PF3D7_0719200, NIMA related kinase 4, Plasmodium falciparum [C0H4N8]

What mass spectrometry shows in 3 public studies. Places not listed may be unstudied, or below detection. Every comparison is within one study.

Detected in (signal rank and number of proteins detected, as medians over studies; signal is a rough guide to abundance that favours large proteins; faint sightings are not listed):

- stage V gametocytes — no. 420 of 2300 (1 study)
- gametocytes — no. 2000 of 4700 (1 study)
- cultured cells — no. 2000 of 4100 (1 study)

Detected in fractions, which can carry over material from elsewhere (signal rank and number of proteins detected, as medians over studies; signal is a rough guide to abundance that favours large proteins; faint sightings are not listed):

- gametocytes, 25-35% sucrose fraction — no. 380 of 1600 (1 study)

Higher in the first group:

- DPL deletion vs wild type, day 6 [Plasmodium falciparum IGP2 gametocytes in cultured human red blood cells]: 2.1-fold (n=4)

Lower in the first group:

- GID2 knockout vs wild type [Plasmodium falciparum parasites in cultured human red blood cells, whole cell lysate]: 2-fold (n=5)
- GD1 knockout vs wild type, day 3 [Plasmodium falciparum gametocytes in cultured human red blood cells]: 2.9-fold (n=5)
- GD1 knockout vs wild type, day 5 [Plasmodium falciparum gametocytes in cultured human red blood cells]: 4-fold (n=5)